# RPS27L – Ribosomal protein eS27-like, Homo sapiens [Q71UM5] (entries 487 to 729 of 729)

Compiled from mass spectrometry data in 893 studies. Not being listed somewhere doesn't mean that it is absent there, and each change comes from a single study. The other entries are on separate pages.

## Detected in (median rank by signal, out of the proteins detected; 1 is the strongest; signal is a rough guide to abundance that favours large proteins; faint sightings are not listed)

* NCI-H292 cells; no. 3300 of 6000 (1 study)
* BT-20 cells; no. 3400 of 6000 (2 studies, 1400 to 5400)
* KYSE-270 cells; no. 3900 of 8300 (1 study)
* N/TERT-1 keratinocytes; no. 3600 of 6900 (1 study)
* gastric cancer cell lines; no. 3800 of 7500 (1 study)
* T2 cells; no. 3000 of 4700 (1 study)
* Huh7 cells (Homo sapiens with MERS coronavirus); no. 3600 of 6900 (1 study)
* SU.86.86 cells; no. 3900 of 7900 (1 study)
* giant cell tumor of bone cells; no. 3800 of 7000 (1 study)
* HPAF-II cells; no. 3200 of 4900 (1 study)
* BE(2)-C cells; no. 3900 of 7400 (1 study)
* CD4+CCR6+ T cells; no. 3200 of 5000 (1 study)
* heart left ventricle; no. 3700 of 6800 (2 studies, 2000 to 5500)
* MD55A3 cells; no. 4000 of 7700 (1 study)
* choroid plexus organoids; no. 3700 of 6300 (1 study)
* 1321N1 cells; no. 4900 of 11000 (1 study)
* B cells; no. 3300 of 4900 (2 studies, 2000 to 4600)
* osteoblasts; no. 4000 of 7100 (1 study)
* iPSC-derived retinal pigment epithelium; no. 4500 of 7600 (1 study)
* 293T cells; no. 4500 of 7600 (1 study)
* Flp-In T-REx 293 cells; no. 4800 of 8300 (1 study)
* Ewing sarcoma cells; no. 4500 of 7300 (1 study)
* 293T cells (Homo sapiens with Severe acute respiratory syndrome coronavirus 2); no. 4600 of 7600 (1 study)
* HFFF2 cells (Homo sapiens with Human betaherpesvirus 5); no. 4500 of 6800 (1 study)
* RC-K8 cells; no. 4800 of 7800 (1 study)
* cervical squamous cell carcinoma cells; no. 4300 of 6300 (1 study)
* kidney cortex; no. 4300 of 6200 (1 study)
* GSC456 glioblastoma stem cells; no. 4600 of 7000 (1 study)
* pancreatic neuroendocrine neoplasm; no. 4700 of 7000 (1 study)
* SNU-C5 cells (Homo sapiens with Escherichia coli); no. 5400 of 9100 (1 study)
* iPSC-derived neuronal cells; no. 5300 of 7600 (1 study)

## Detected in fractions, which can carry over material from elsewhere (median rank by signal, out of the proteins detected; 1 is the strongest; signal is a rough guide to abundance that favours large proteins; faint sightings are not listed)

* myeloma plasma cells, cell surface; no. 53 of 2000 (1 study)
* HEK293 cells, polysome fractions 11-20; no. 76 of 2300 (1 study)
* IMR-90 cells, insoluble fraction; no. 160 of 7300 (1 study)
* HEK293 cells, polysome fractions 9-10; no. 100 of 2900 (1 study)
* 16HBE14o- cells, microvesicles; no. 130 of 3800 (1 study)
* mammary epithelial cells, ribosomes; no. 79 of 880 (1 study)
* A549 cells, nucleus; no. 120 of 1500 (1 study)
* MM.1S cells, cell surface; no. 170 of 2900 (1 study)
* iPSC-derived cardiac fibroblast matrix, decellularized extracellular matrix; no. 250 of 5700 (1 study)
* 16HBE14o- cells, microvesicles (Homo sapiens with Mycobacteroides abscessus); no. 230 of 4500 (1 study)
* U2OS cells, nucleus; no. 160 of 1600 (1 study)
* Expi293F cells, ribosomes; no. 82 of 410 (1 study)
* trophectoderm stem cells, nanovesicles; no. 190 of 2100 (1 study)
* vascular smooth muscle cells, extracellular vesicles; no. 260 of 3900 (1 study)
* Huh7 cells, polysomes (Homo sapiens with Dengue virus); no. 160 of 880 (1 study)
* ARPE-19 cells, early endosomes; no. 280 of 2600 (1 study)
* Huh7 cells, polysomes (Homo sapiens with Zika virus); no. 200 of 960 (1 study)
* ARPE-19 cells, late endosomes; no. 330 of 2400 (1 study)
* Huh7 cells, polysomes; no. 220 of 1100 (1 study)
* liver, RIPA-insoluble fraction; no. 280 of 1600 (1 study)
* NCCIT cells, membranes; no. 410 of 3400 (1 study)
* coronary artery endothelial cells, nucleus; no. 250 of 1200 (1 study)
* AC16 cells, extracellular vesicles; no. 330 of 2000 (1 study)
* MDA-MB-231 cells, membranes; no. 480 of 4300 (1 study)
* AMO-1 cells, cell surface; no. 410 of 3000 (2 studies, 81 to 730)
* SK-OV-3 cells, extracellular vesicles; no. 260 of 1200 (1 study)
* RPE1 cells, DNA-protein cross-links; no. 350 of 2200 (1 study)
* TOM-1 cells, cell surface; no. 390 of 2300 (1 study)
* brain microvascular endothelial cells, extracellular vesicles; no. 400 of 2200 (2 studies, 350 to 440)
* pancreatic stellate cells, cell surface; no. 370 of 1800 (1 study)
* HEK293T cells, microsomes; no. 720 of 6400 (1 study)
* THP-1 macrophages, lipid droplets; no. 370 of 1600 (1 study)
* KOPN-8 cells, cell surface; no. 430 of 2100 (1 study)
* BLaER1 cells, chromatin; no. 680 of 4800 (1 study)
* BJ fibroblasts, protein aggregates; no. 390 of 1500 (1 study)
* foreskin fibroblasts, nucleus; no. 700 of 4500 (1 study)
* HD-MB03 cells, nucleus; no. 490 of 2200 (1 study)
* ARPE-19 cells, extracellular vesicles; no. 440 of 1700 (1 study)
* engineered vascular tissue, ECM-enriched extract (guanidine); no. 950 of 7800 (1 study)
* A549 cells, early endosomes (Homo sapiens with Influenza A virus); no. 950 of 7400 (1 study)
* BEL-1 cells, cell surface; no. 530 of 2300 (1 study)
* HEK293T cells, REEP5-positive ER membrane vesicles; no. 670 of 3700 (1 study)
* EBV B lymphoblastoid cells, cell surface; no. 580 of 2700 (1 study)
* dermal fibroblasts, extracellular matrix; no. 420 of 1400 (1 study)
* HEK293 cells, mitochondria; no. 970 of 7000 (2 studies, 600 to 1300)
* Jurkat cells, extracellular vesicles; no. 810 of 4100 (2 studies, 580 to 1000)
* HEK293F cells, cytoplasm; no. 970 of 5700 (1 study)
* RPMI 8226 cells, cell surface; no. 760 of 3400 (1 study)
* liver, RIPA-soluble fraction; no. 620 of 2200 (1 study)
* SUP-B15 cells, cell surface; no. 640 of 2300 (1 study)
* BV-173 cells, cell surface; no. 660 of 2500 (1 study)
* SEM cells, cell surface; no. 660 of 2400 (1 study)
* MDA-MB-231 cells, nucleus; no. 940 of 4600 (1 study)
* HEK293 cells, exported nanoparticle-condensate complexes; no. 700 of 2500 (1 study)
* cerebral cortex, microvessels; no. 1100 of 6100 (1 study)
* SU-DHL-5 cells, chromatin; no. 840 of 3400 (1 study)
* HEK293 cells, Sarkosyl-soluble fraction; no. 850 of 3300 (1 study)
* umbilical vein endothelial cells, mitochondria (Homo sapiens with Acinetobacter baumannii); no. 750 of 2600 (1 study)
* fibroblasts, mitochondria-enriched membranes; no. 860 of 3100 (1 study)
* LAPC-4 cells, extracellular vesicles; no. 1200 of 5600 (1 study)
* myoblasts, membranes; no. 870 of 3000 (1 study)
* liver, microsomes; no. 1000 of 3800 (1 study)
* foreskin fibroblasts, cytoplasm; no. 1300 of 5900 (1 study)
* A549 cells, late endosomes (Homo sapiens with Influenza A virus); no. 1400 of 7200 (1 study)
* liver, low-speed pellet; no. 1000 of 3600 (1 study)
* rhabdomyosarcoma cells, membranes; no. 1200 of 4500 (1 study)
* engineered vascular tissue, soluble extract; no. 1700 of 8100 (1 study)
* glioblastoma cells, mitochondria-associated membranes; no. 2200 of 7500 (1 study)

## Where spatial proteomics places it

* ribosome; U2OS cells, SGBS adipocytes, iNeurons

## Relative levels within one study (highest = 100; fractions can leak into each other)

* pleura cancer cell lines 100, thyroid cancer cells 82, stomach cancer cell lines 66, soft tissue cancer cell lines 64, down to biliary tract cancer cell lines 32
* MCF7 cells 100, BT-549 cells 69, LCC2 cells 67, SK-BR-3 cells 63, down to HCC1954 cells 52
* hepatic stellate cells 100, hepatocytes 95, liver sinusoidal endothelial cells 72, Kupffer cells 43
* TOM-1 cells cell surface 100, KOPN-8 cells cell surface 97, EBV B lymphoblastoid cells cell surface 69, BEL-1 cells cell surface 65, down to RS4;11 cells cell surface 35
* EOL-1 cells 100, MM1 cells 93, SD-1 cells 93, OCI-AML2 cells 88, down to KG-1 cells 18
* COR-L24 cells 100, TT cells 73, SU.86.86 cells 42, KYSE-270 cells 35
* iPSC-derived endothelial cells 100, HUVEC 98, induced pluripotent stem cells 21
* fractions of trophectoderm stem cells: nanovesicles 100, whole 49, extracellular vesicles 15
* LPS141 cells 100, SK-MEL-147 cells 70, SK-MEL-2 cells 69, K562 cells 59, down to NCI-H1975 cells 20
* SW1990 cells 100, PANC-1 cells 29, MIA PaCa-2 cells 24, Panc 10.05 cells 23, down to HPAC cells 9
* astrocytes 100, GIN28 cells 80, GIN31 cells 60
* GIN28 cells membranes 100, astrocytes membranes 98, GIN31 cells membranes 73, GIN8 cells membranes 40
* pancreatic stellate cells 100
* fractions of HEK293T cells: microsomes 100, REEP5-positive ER membrane vesicles 84, whole 56
* fractions of HEK293T cells: SEC61b-positive ER membrane vesicles 100, microsomes 81, whole 44

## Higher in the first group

* vemurafenib (24 h) vs untreated [human A375 melanoma cells]: 1.5-fold (n=3)
* riboflavin-deficient vs 1 µM riboflavin medium, 144 h [human A375 melanoma cells]: 1.8-fold (n=5)
* EBV infection (2 days) vs uninfected [primary B cells isolated from human peripheral blood and cultured]: 1.4-fold (n=3)
* EBV infection (4 days) vs uninfected [primary B cells isolated from human peripheral blood and cultured]: 1.6-fold (n=3)
* EBV infection (7 days) vs uninfected [primary B cells isolated from human peripheral blood and cultured]: 1.6-fold (n=3)
* EBV infection (14 days) vs uninfected [primary B cells isolated from human peripheral blood and cultured]: 1.6-fold (n=3)
* EBV infection (28 days) vs uninfected [primary B cells isolated from human peripheral blood and cultured]: 1.7-fold (n=3)
* triple-negative breast tumor vs matched adjacent non-tumor tissue [surgically resected breast tissue from patients with triple-negative breast cancer]: 1.5-fold (n=9)
* trastuzumab-resistant vs parental [human BT-474 breast cancer cells]: 2.1-fold
* doxycycline-induced EWSR1-ERG knockdown vs untreated [human EW-3 Ewing sarcoma cells with doxycycline-inducible EWSR1-ERG shRNA]: 1.6-fold (n=3)
* 5 µM FRB44 vs untreated [patient-derived GNS166 glioma stem cells cultured as adherent neural stem cell cultures]: 2.5-fold (n=4)
* gefitinib-resistant HCC827/GR vs parental HCC827 [human HCC827 lung adenocarcinoma cells]: 2.3-fold (n=3)
* CSC-enriched spheroids in serum-free 3D culture vs adherent parental cells in serum-containing medium [human HCT116 colorectal cancer cells]: 1.8-fold (n=3)
* MG132 vs DMSO in cysteine-free medium [human HEK293T cells]: 1.8-fold (n=4)
* HNF4A SUMO consensus motif mutant (K365R, D367A) vs wild type, at day 9 [hepatic progenitor cells (day 9 of differentiation) derived from human embryonic stem cells]: 1.5-fold (n=4)
* PHD2 and GSTP1 double knockout vs control [human HT29 colorectal cancer cells]: 1.6-fold (n=3)
* TNFα and IL-1β stimulation (14 days) vs unstimulated [small extracellular vesicles from the supernatant of human iPSC-derived astrocytes]: 2.1-fold (n=5)
* iPSC-derived endothelial cells (day 21) vs undifferentiated iPSCs [human iPSC-derived endothelial cells vs human induced pluripotent stem cells]: 4.6-fold (n=3)
* PMA vs untreated, in SNORD91A-inactivated cells [human K562 cells with SNORD91A gene inactivated]: 1.5-fold (n=4)
* LNCaP prostate cancer cells vs benign RWPE-1 cells, both in MEM [human LNCaP prostate cancer cells vs human RWPE-1 benign prostate epithelial cells]: 2.2-fold (n=3)
* hypoxia (1% O2) vs normoxia [mitochondria isolated from human MCF-7 cells]: 3.5-fold
* long-term estrogen-deprived (LTED) vs parental, both serum-starved and unstimulated [human MCF7 breast cancer cells]: 2.1-fold (n=3)
* long-term estrogen-deprived (LTED) cells in their own estrogen-free medium vs parental cells in normal medium [human MCF7 breast cancer cells]: 1.8-fold (n=3)
* talazoparib (50 nM, 48 h) vs DMSO [human MEL202 R625G-DEG (SF3B1 revertant, degron knock-in) uveal melanoma cells]: 1.5-fold (n=2)
* formalin-fixed paraffin-embedded vs fresh frozen preservation [WHO grade I meningioma tumour tissue from patients]: 3.4-fold (n=8)
* miR-497-5p mimic vs negative control mimic [human RKO colorectal cancer cells]: 1.5-fold (n=3)
* vemurafenib-resistant vs vemurafenib-sensitive parental cells [human RKO colon carcinoma cells]: 1.5-fold (n=7)
* FT671 vs DMSO, undifferentiated [human SH-SY5Y neuroblastoma cells]: 2.4-fold (n=3)
* differentiation for 10 days vs undifferentiated, wild type [human SH-SY5Y neuroblastoma cells]: 2-fold (n=3)
* MZ1-resistant vs parental [human SUM159 breast cancer cells]: 1.6-fold (n=4)
* hypoxia vs normoxia, both at pH 7.4 [human SW1222 colorectal cancer cells]: 2.4-fold (n=3)
* reconditioning with whole blood vs decellularized [tissue-engineered human veins]: 2-fold (n=15)

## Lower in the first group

* term vs second trimester gestation [extracellular vesicles isolated from human amniotic fluid]: 1.9-fold (n=6)
* prototypic OROV BeAn infection vs mock [brain organoids derived from human induced pluripotent stem cells]: 3.4-fold (n=3)
* novel reassortant OROV infection vs mock [brain organoids derived from human induced pluripotent stem cells]: 2.5-fold (n=3)
* SARS-CoV-2 infection vs mock, both vehicle-treated [primary normal human bronchial epithelial cells (NHBE) grown in culture]: 1.5-fold (n=6)
* alpha variant SARS-CoV-2 (7 days) vs not infected [human Calu-3 lung adenocarcinoma cells]: 1.3-fold (n=3)
* cortical organoids (BrainPhys medium) vs undifferentiated iPSCs [10-week cortical organoids differentiated from human induced pluripotent stem cells vs human induced pluripotent stem cells (UCLiOO017-A-1 line)]: 4.2-fold (n=3)
* FBL knockdown vs scrambled control, 96 h [cultured human cells]: 1.6-fold (n=3)
* STM METTL3 inhibitor vs DMSO [cultured human cells]: 1.4-fold (n=4)
* neoplastic parenchyma vs histologically healthy acinar parenchyma [microdissected parenchymal regions of pancreas from pancreatic ductal adenocarcinoma patients]: 4.4-fold (n=9)
* invasive carcinoma vs FOXJ1-negative epithelium [laser-microdissected epithelial cells from human fallopian tube lesions and high-grade serous carcinoma]: 2.9-fold (n=6)
* TIMMDC1 knockout vs wild type [human HEK293T cells]: 1.6-fold (n=3)
* HK83 Δtle5 Δglh vs wild-type HK83, both with A. actinomycetemcomitans JP2 [immortalized human gingival keratinocyte HGEK-16 cells]: 1.7-fold (n=6)
* Ngn2-induced neurons (18 days) vs hiPSCs [human hiPSC-derived Ngn2-induced neurons vs human hiPSCs]: 3.5-fold (n=2)
* day 1 vs day 0 of neuronal differentiation [H9 human embryonic stem cells differentiating into induced neurons by NGN2 induction]: 1.7-fold (n=2)
* iPSC 201B7 vs parental dermal fibroblasts [human induced pluripotent stem cells 201B7 vs human dermal fibroblasts HDF1388 in culture]: 1.8-fold (n=3)
* day 10 of neuronal differentiation vs undifferentiated iPSCs [human KOLF2.1J iPSCs differentiated into neurons in culture]: 1.7-fold (n=5)
* day 14 of neuronal differentiation vs undifferentiated iPSCs [human KOLF2.1J iPSCs differentiated into neurons in culture]: 2.1-fold (n=5)
* day 21 of neuronal differentiation vs undifferentiated iPSCs [human KOLF2.1J iPSCs differentiated into neurons in culture]: 2.3-fold (n=5)
* day 28 of neuronal differentiation vs undifferentiated iPSCs [human KOLF2.1J iPSCs differentiated into neurons in culture]: 2.9-fold (n=5)
* apical-out suspension culture vs Matrigel culture, both in differentiation medium for 6 days [human jejunal enteroids derived from adult stem cells]: 1.7-fold (n=4)
* day 34 vs day 22 of differentiation [kidney organoids differentiated from human induced pluripotent stem cells]: 1.6-fold (n=3)
* differentiation day 2 (48 h) vs proliferating myoblasts (day -1) [immortalized human KM155C25 skeletal muscle satellite cells]: 1.3-fold (n=3)
* differentiation day 3 (72 h) vs proliferating myoblasts (day -1) [immortalized human KM155C25 skeletal muscle satellite cells]: 1.5-fold (n=3)
* differentiation day 4 (96 h) vs proliferating myoblasts (day -1) [immortalized human KM155C25 skeletal muscle satellite cells]: 1.5-fold (n=3)
* lymphocyte-rich hepatocellular carcinoma vs adjacent normal tissue [formalin-fixed paraffin-embedded liver tissue from patients with hepatocellular carcinoma]: 1.5-fold (n=13)
* compound T (48 h) vs DMSO [human LNCaP cells]: 1.6-fold (n=3)
* day 15 of differentiation vs day 0, wild type [human LUHMES cells differentiated towards neurons in culture]: 2.2-fold (n=3)
* actinomycin D (18 h) vs untreated [human MDA-MB-231 breast cancer cells]: 2.1-fold (n=5)
* BMH-21 (18 h) vs untreated [human MDA-MB-231 breast cancer cells]: 1.8-fold (n=5)
* acinar cell carcinoma vs normal [formalin-fixed paraffin-embedded pancreas tissue from people]: 1.9-fold (n=9)
* pancreatoblastoma vs normal [formalin-fixed paraffin-embedded pancreas tissue from people]: 1.9-fold (n=9)
* pancreatic ductal adenocarcinoma vs normal [formalin-fixed paraffin-embedded pancreas tissue from people]: 3.3-fold (n=9)
* FLCN knockout vs FLCN wild-type [human RPTEC/TERT1 renal proximal tubular epithelial cells]: 2.3-fold (n=3)
* 2 days after wounding vs 1 day after wounding [full-thickness skin biopsies from leg wounds of healthy older adults]: 1.5-fold (n=14)
* 7 days after wounding vs 1 day after wounding [full-thickness skin biopsies from leg wounds of healthy older adults]: 1.6-fold (n=14)
* 500 nM decitabine vs untreated [human SKOV3-IP1 ovarian cancer cells]: 1.7-fold (n=3)
* DOT1L inhibitor plus EZH2 inhibitor vs DMSO [human SU-DHL-6 diffuse large B cell lymphoma cells]: 1.7-fold (n=4)
* oxaliplatin vs untreated, both with OGT knockdown [human SW620 colorectal cancer cells]: 4-fold (n=3)

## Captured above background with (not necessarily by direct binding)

* FLAG-PLIN5 pull-down vs FLAG-β-Gal pull-down [anti-FLAG pull-downs from human AC16 cardiomyocytes]: 3-fold (n=3)
* 3xFLAG-AMBRA1 pull-down vs 3xFLAG alone [anti-FLAG pull-downs from human BT-12 atypical teratoid rhabdoid tumor cells]: 2.1-fold (n=5)
* Nsp1 pull-down vs control pull-down [affinity purifications from human cells expressing SARS-CoV-2 Nsp1]: 14-fold (n=3)
* GFP-TAF2-IDR pull-down vs control pull-down [anti-GFP pull-downs from human cultured cells]: 2.2-fold (n=4)
* tcDNA TSB-C1 pull-down vs beads alone [streptavidin bead pull-downs from lysates of differentiated human KM571 muscle cells]: quantified only in tcDNA TSB-C1 (n=3)
* tcDNA TSB-T3 pull-down vs beads alone [streptavidin bead pull-downs from lysates of differentiated human KM571 muscle cells]: quantified only in tcDNA TSB-T3 (n=3)
* BirA-ADAR1 p110 vs BirA-GFP, untreated [BioID proximity-labeling pull-downs from human Flp-In T-REx 293 cells]: quantified only in p110 untreated (n=3)
* BirA-ADAR1 p110 vs BirA-GFP, both interferon alpha 2a treated [BioID proximity-labeling pull-downs from human Flp-In T-REx 293 cells]: quantified only in p110 IFN (n=3)
* Kir2.1 wild-type BioID vs transmembrane control BioID [BirA*-FLAG bait BioID streptavidin pull-downs from human Flp-In T-REx 293 cells]: quantified only in Kir2.1 WT (n=3)
* wild-type iRhom2-3xHA pull-down vs GFP control [anti-HA immunoprecipitates from human HEK293 cells stably expressing GFP or HA-tagged mouse iRhom2]: 2.4-fold (n=3)
* GFP-FIP200 pull-down vs GFP alone, complete medium [GFP-Trap pull-downs from doxycycline-induced human Flp-In T-REx 293 cells]: 7-fold (n=3)
* FLAG-POLR3B wild type pull-down vs empty FLAG vector, both with riluzole [anti-FLAG pull-downs from human HEK293 cells transfected with FLAG-tagged constructs]: 25-fold (n=3)
* FLAG-POLR3B R103H pull-down vs empty FLAG vector, both with riluzole [anti-FLAG pull-downs from human HEK293 cells transfected with FLAG-tagged constructs]: 18-fold (n=3)
* INTS13 C-terminal deletion pull-down vs GFP control, normal growth [tandem affinity purifications from human HEK Flp-In cells]: quantified only in INTS13 normal (n=4)
* SLC12A6 pull-down vs GFP-SH control pull-down [Strep-Tactin pull-downs from human HEK293 cells with doxycycline-induced tagged protein expression]: 2.1-fold (n=2)
* HDAC1-BirA* pull-down vs BirA*-NLS [streptavidin pull-downs from human HEK293T cells transiently expressing BirA* fusion proteins]: quantified only in HDAC1 bait (n=3)
* BirA*-PHF21A pull-down vs BirA*-NLS [streptavidin pull-downs from human HEK293T cells transiently expressing BirA* fusion proteins]: quantified only in PHF21A bait (n=3)
* GFP-TRIB2 pull-down vs GFP alone [anti-GFP pull-downs from human HEK293T cells transiently expressing GFP-fusion proteins]: 3.1-fold (n=3)
* HBc-HA pull-down vs empty vector control pull-down [anti-HA pull-downs from human HepG2-NTCP cells transfected with empty vector or HA-tagged hepatitis B virus core protein]: 2.4-fold (n=3)
* HA-tagged IGF2BP2 pull-down vs empty-vector control pull-down, mock-infected [anti-HA pull-downs from human Huh7.5 hepatoma cells]: 2.7-fold (n=5)
* HA-tagged VCP pull-down vs empty-vector control pull-down, mock-infected [anti-HA pull-downs from human Huh7.5 hepatoma cells]: 2.3-fold (n=5)
* HA-tagged IGF2BP2 pull-down vs empty-vector control pull-down, Zika virus-infected [anti-HA pull-downs from human Huh7.5 hepatoma cells]: 4.8-fold (n=5)
* HA-PEAK3 pull-down vs empty vector pull-down, both with EGF for 5 min [anti-HA pull-downs from human MCF-10A cells]: quantified only in PEAK3 EGF (n=3)
* NDP52 IP vs control IP, both irradiated [human Group 3 medulloblastoma cells]: 2.3-fold (n=3)
* STAT1-TurboID vs TurboID-GFP, no IFN-α2 [streptavidin pull-downs of biotinylated proteins from human MRC-5/hTERT lung fibroblasts expressing TurboID fusions]: 2.6-fold (n=3)
* STAT1-TurboID vs TurboID-GFP, both with IFN-α2 for 20 min [streptavidin pull-downs of biotinylated proteins from human MRC-5/hTERT lung fibroblasts expressing TurboID fusions]: 3.4-fold (n=3)
* STAT1-TurboID vs TurboID-GFP, both with IFN-α2 for 120 min [streptavidin pull-downs of biotinylated proteins from human MRC-5/hTERT lung fibroblasts expressing TurboID fusions]: 3.2-fold (n=3)
* STAT2-TurboID vs TurboID-GFP, both with IFN-α2 for 20 min [streptavidin pull-downs of biotinylated proteins from human MRC-5/hTERT lung fibroblasts expressing TurboID fusions]: 3.1-fold (n=3)
* Menin-GFP pull-down vs control agarose beads, VTP-50469 treated cells [nuclear extract pull-downs from human MV4-11 cells expressing doxycycline-induced Menin-GFP]: 2.1-fold (n=3)
* endocytosed biotinylated capture vs control capture, hypoxia [streptavidin pull-downs from patient-derived glioblastoma culture U3017MG]: 7.1-fold (n=3)
* GFP-WDR34 wild type pull-down vs GFP alone [GFP-Trap pull-downs from human RPE1 WDR34 knockout cells stably expressing GFP-tagged proteins]: 2.9-fold (n=2)
* HA-FLAG-CCNF pull-down vs HA-FLAG-TBC1D7 pull-down [anti-HA pull-downs from human SH-SY5Y cells stably expressing HA-FLAG-tagged proteins]: 4.4-fold (n=3)
* 5' cap0 dsRNA vs 5' hydroxyl dsRNA [nucleic acid affinity pull-downs from lysates of human THP-1 cells]: 10-fold (n=4)
* GFP-FAM111A wild type with doxycycline vs no doxycycline [GFP-Trap pull-downs from human U2OS cells with doxycycline-inducible GFP-FAM111 constructs]: 4.8-fold (n=3)
* PARP1-GFP pull-down vs GFP alone, both UV-C irradiated [anti-GFP pull-downs from human U2OS (FRT) cells expressing GFP-tagged proteins]: 2.6-fold (n=4)

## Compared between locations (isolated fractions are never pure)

* late vs early endosomes, infected without amphotericin B [Homo sapiens A549 cells]: 1.5-fold lower (n=3)
* anion exchange late peak vs protein extract [guanidine-HCl extracts of thoracic aortic aneurysm tissue from patients]: 3.7-fold higher (n=4)
* P1 subpopulation vs unfractionated bulk sEVs [Homo sapiens cardiac progenitor cells extracellular vesicles]: 2.3-fold lower (n=4)
* nucleus vs cytosol, resting cells [Homo sapiens CD4+ T cells]: 1.9-fold lower (n=3)
* membrane/organelle fraction vs cytosol, resting cells [Homo sapiens CD4+ T cells]: 2.5-fold lower (n=3)
* nucleus vs cytoplasm in mock-infected cells [Homo sapiens cultured cells]: 2-fold higher (n=4)
* nuclear vs cytoplasmic fraction, mock-infected [Homo sapiens foreskin fibroblasts]: 2.3-fold higher (n=3)
* immortalized HCMEC/D3 cells vs primary HBMVEC [Homo sapiens]: 1.5-fold lower (n=3)
* HCT116 vs HCT15 cells, both with BSA vehicle [Homo sapiens]: 3.1-fold higher (n=6)
* nuclear fraction vs cytoplasmic fraction [Homo sapiens HEK293F cells]: 2-fold lower (n=4)
* microsomes vs cell lysate [human HEK293T cells expressing cleavable epitope-tagged REEP5]: 1.7-fold higher (n=3)
* microsomes vs cell lysate [human HEK293T cells expressing cleavable epitope-tagged SEC61b]: 1.8-fold higher (n=3)
* HUVECs vs iPSCs [Homo sapiens]: 4.6-fold higher (n=3)
* ductal organoids vs exocrine tissue [Homo sapiens]: 3.1-fold lower (n=2)
* islets vs exocrine tissue, non-pregnant [Homo sapiens]: 3.4-fold lower (n=6)
* RKO cells vs iPSCs [Homo sapiens]: 1.4-fold lower (n=3)
* skull vs pelvis [Homo sapiens]: 1.8-fold lower (n=15)
* extracellular vesicles vs whole cell lysate [Homo sapiens trophectoderm stem cells]: 3-fold lower (n=6)
* whole adipose tissue vs stromal vascular fraction [Homo sapiens]: 1.6-fold lower (n=7)

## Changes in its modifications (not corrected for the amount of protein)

* K16 acetylation (Q71UM5): HDAC3 knockout with catalytically inactive HDAC3 vs wild type [human HAP1 cells]: 2-fold lower (n=3)
* S78 phosphorylation (Q71UM5): 10% serum (10 min) vs untreated [human BT-474 cells]: 2.8-fold lower (n=4)
* S78 phosphorylation (Q71UM5): 10% serum (10 min) vs untreated [human cardiac myocytes (HCM) in culture]: 2.1-fold lower (n=4)